Title: ARL2 ADP-ribosylation factor-like protein 2, Equus caballus [A0A9L0RU58]

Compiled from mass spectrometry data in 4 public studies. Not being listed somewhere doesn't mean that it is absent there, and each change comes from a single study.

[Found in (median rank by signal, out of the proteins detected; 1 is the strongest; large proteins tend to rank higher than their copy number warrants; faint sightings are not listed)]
* superficial digital flexor tendon  rank 1200 of 4600 (1 study)
* common digital extensor tendon  rank 1200 of 3800 (1 study)
* deep digital flexor tendon  rank 1200 of 3900 (1 study)
* articular cartilage  rank 1400 of 3000 (1 study)
* myofibroblasts  rank 1900 of 3200 (1 study)
* right ventricle  rank 2800 of 4600 (1 study)
* left ventricle  rank 3000 of 4500 (1 study)
* right atrium  rank 3300 of 4800 (1 study)